## Deleted in lung and esophageal cancer protein 1 homolog (Dlec1), Mus musculus [Q8BLA1]

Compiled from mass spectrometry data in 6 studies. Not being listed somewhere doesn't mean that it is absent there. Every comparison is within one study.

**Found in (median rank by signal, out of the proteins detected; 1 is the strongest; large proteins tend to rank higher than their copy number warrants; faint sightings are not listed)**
  round spermatids	no. 2700 of 7000 (1 study)
  spermatogonia	no. 3000 of 7300 (1 study)
  sperm	no. 3200 of 4700 (2 studies, 2900 to 3500)
  spermatocytes	no. 4300 of 7000 (1 study)

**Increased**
  Pkp2 conditional knockout vs control — right ventricle of mice — 3.8-fold (n=5)
  early pachytene vs zygotene spermatocytes — sorted male germ cells from mouse testis — 4.1-fold (n=3)

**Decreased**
  LPS and IL-4 (24 h) vs naive — CD19+ B cells sorted from lymph nodes of adult C57BL/6 mice — 3.2-fold (n=3)
  Ctu1 knockout vs control, both with 50 nM rapamycin — mouse EPP2 pancreatic cancer cells with doxycycline-induced Cas9 — 2-fold (n=5)
  Elp3 knockout vs control, both with 50 nM rapamycin — mouse EPP2 pancreatic cancer cells with doxycycline-induced Cas9 — 2.7-fold (n=5)
  50 nM rapamycin (40 h) vs DMSO in Ctu1 knockout cells — mouse EPP2 pancreatic cancer cells with doxycycline-induced Cas9 — 2.3-fold (n=5)
  50 nM rapamycin (40 h) vs DMSO in Elp3 knockout cells — mouse EPP2 pancreatic cancer cells with doxycycline-induced Cas9 — 2.7-fold (n=5)
  round spermatids vs late diplotene spermatocytes — sorted male germ cells from mouse testis — 1.6-fold (n=3)